## SHexCer 18:0;O2/24:0

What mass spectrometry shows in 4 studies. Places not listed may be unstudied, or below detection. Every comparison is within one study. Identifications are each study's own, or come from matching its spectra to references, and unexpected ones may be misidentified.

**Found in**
* basal ganglia (Mus musculus); 2 studies
* cerebellum (Mus musculus); 2 studies
* hypothalamus (Mus musculus); 2 studies
* medulla (Mus musculus); 2 studies
* midbrain (Mus musculus); 2 studies
* pons (Mus musculus); 2 studies
* thalamus (Mus musculus); 2 studies
* superior frontal white matter (Homo sapiens); 1 study
* superior parietal grey matter (Homo sapiens); 1 study
* superior parietal white matter (Homo sapiens); 1 study
* cerebral cortex (Mus musculus); 1 study
* hippocampus (Mus musculus); 1 study
* olfactory bulb (Mus musculus); 1 study
* spinal cord (Mus musculus); 1 study

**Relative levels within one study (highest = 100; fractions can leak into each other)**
* Mus musculus: pons 100, medulla 88, thalamus 60, cerebellum 55, down to olfactory bulb 8

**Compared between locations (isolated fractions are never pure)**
* cerebellum vs cerebral cortex — brain regions of 92-week-old wild-type C57BL/6N mice — 2.5-fold higher (n=16)